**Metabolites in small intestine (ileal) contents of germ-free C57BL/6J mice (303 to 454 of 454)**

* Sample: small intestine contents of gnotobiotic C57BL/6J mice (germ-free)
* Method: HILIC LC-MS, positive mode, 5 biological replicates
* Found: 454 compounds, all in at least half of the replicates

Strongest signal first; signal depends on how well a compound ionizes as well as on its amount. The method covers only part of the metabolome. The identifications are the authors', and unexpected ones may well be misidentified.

* N-Acetylglutamine
* 5-(Galactosylhydroxy)-lysine
* MG 18:3
* Leu-Leu-Arg
* Tyr-Glu
* Ala-Glu-Lys
* Pipecolic acid
* Spermine
* Galactosamine
* Glutamyl-Alanine
* Val-Gly-Lys
* Ala-Ile-Arg
* Thr-Glu-Lys
* Ala-Gly-Lys
* Leu-Trp
* Riboflavin
* CAR 18:1
* Sucrose
* Homocitrulline
* Lys-Lys
* CAR 18:2
* Ser-Pro-Arg
* pyroGlu-Pro
* Glu-Leu-Lys
* Leu-Ile-Arg
* Trp-Lys
* Ala-Ala-Lys
* TRH free acid
* LPC 20:0
* Phe-Ile-Lys
* Leucyl-Tyrosine
* PC 16:0_20:5
* Val-Leu-Arg
* Demethoxycentaureidin 7-O-rutinoside
* Leu-Ala-Arg
* Malonylcarnitine
* Gly-Gln-Arg
* Ser-Ser
* Thr-Glu
* CAR 14:0
* Glu-Thr
* Asn-Glu-Lys
* Imidazoleacetic acid
* Ser-Arg
* Phe-Glu-Arg
* Arg-Pro-Arg
* Lys-Pro
* Pyridoxamine
* N,N'-Diacetylchitobiose
* Phe-Gly
* Isocytosine
* 5-Methyl-2'-deoxycytidine
* Isovitexin
* Thr-His
* Ser-His
* Ser-Gly-Arg
* Arg-Lys
* Glycyl-proline
* Gly-Ala-Arg
* Met-Arg
* PC 16:0_22:6
* His-Asp
* Tyr-Leu-Lys
* Gln-Ser
* Asp-Gly-Arg
* His-Arg
* Gln-Arg
* S-Adenosylmethionine
* N-Acetylmannosamine
* Glu-Gln
* Phe-Ser
* Gln-Glu-Lys
* 5-Hydroxylysine
* Glycyl-Phenylalanine
* Thr-Gly-Arg
* Phytosphingosine
* 4-Pyridoxic acid
* Gly-Ser
* PC 18:1_18:1
* Ser-Gln
* Asp-Asp-Lys
* CAR 16:0;OH
* LPC 24:1
* Ser-Val-Lys
* Daidzin
* Diosmin
* Leu-Met
* Saccharopine
* Uracil
* Arginyl-proline
* Ala-Phe-Lys
* Met-Gln-Lys
* Agmatine
* Sissotrin
* Ile-Glu-Lys
* Ile-Pro-Ile
* 5-Methylcytidine
* Val-Ala-Lys
* Gln-Val-Lys
* His-His
* Coproporphyrin III
* Gly-Asp-Arg
* Valyl-tryptophan
* Spinosine
* Wogonoside
* Putrescine
* Pyridoxal
* Asp-Asp-Arg
* Met-Trp
* Xylobiose
* Pro-Ala-Lys
* Ala-Pro
* Lys-Asp-Lys
* Asn-Ser
* Tyr-Ser
* 3-Methylcytidine
* Cytidine
* TMAO
* CAR 6:0
* Thr-Ser-Lys
* Vitexin
* Thymidine
* 1-Acetylimidazole
* Diethanolamine
* CAR 12:0
* N-Acetylglucosamine
* 2'-O-Methylcytidine
* 1-Methylhistamine
* 6-Biopterin
* Triethanolamine
* Lys-Pro-Lys
* Galactotetraose
* PC 18:1_14:0
* 4-Hydroxyquinoline
* Anserine
* Phenylacetylglutamine
* CAR 5:0;OH
* 7,8-Dihydrobiopterin
* Mannotriose
* 6-Methyladenosine
* Lanthionine
* N2-Methylguanosine
* N-Acetyltryptophan
* Xanthosine
* N-Acetylcarnosine
* Kaempferol 3-O-rutinoside
* Pyridoxine
* Kynurenic acid
* Guanidinosuccinic acid
* Phenylacetaldehyde
* CAR 10:0
* N-Acetylcytidine